GalCer 18:1;O2/16:0

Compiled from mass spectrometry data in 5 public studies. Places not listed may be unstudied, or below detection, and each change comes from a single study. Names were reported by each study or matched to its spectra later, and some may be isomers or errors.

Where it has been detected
brain (Mus musculus)  2 studies
dried blood spots (Homo sapiens)  1 study
blood serum (Homo sapiens)  1 study
liver (Homo sapiens)  1 study
blood plasma (Homo sapiens)  1 study
urine (Homo sapiens)  1 study
HEK293 cells (Homo sapiens)  1 study
cortical neurons (Mus musculus)  1 study

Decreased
diabetes vs non-diabetic controls, in serum from older men: 1.7-fold (n=5)
diabetes vs non-diabetic controls, in dried blood spots from older men: 1.7-fold (n=5)